Nfe2l2, Nuclear factor erythroid 2-related factor 2 in Mus musculus

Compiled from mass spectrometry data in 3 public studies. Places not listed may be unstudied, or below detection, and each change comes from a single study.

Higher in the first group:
Compound 27 Elovl1 inhibitor (7 days) vs vehicle — membrane fraction of bone marrow cells from INR leukemic mice co-cultured with bone marrow endothelial cells — 3.1× (n=3)
6-AN/Cys@ZIF-8 (24 h) vs untreated — mouse Hepa1-6 hepatoma cells — 2.3× (n=4)

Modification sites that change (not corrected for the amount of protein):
S400 phosphorylation (Q60795): HBSS starvation (1 h) vs fed DMEM, in ULK1-re-expressing cells — ULK1/ULK2 double knockout mouse embryonic fibroblasts — 1.8× lower (n=5)